Mitochondrial ribosomal protein L15 (MRPL15) in Chlorocebus sabaeus [A0A0D9RQA3]

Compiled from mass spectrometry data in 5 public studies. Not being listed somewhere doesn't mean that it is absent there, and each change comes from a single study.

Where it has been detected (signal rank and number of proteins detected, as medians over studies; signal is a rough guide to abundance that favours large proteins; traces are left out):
COS-7 cells: rank 1200 of 7900 (1 study)
Vero E6 cells: rank 1100 of 5100 (2 studies, 770 to 1400)
Vero E6 cells (Chlorocebus sabaeus with Severe acute respiratory syndrome coronavirus 2): rank 1100 of 4300 (4 studies, 740 to 2100)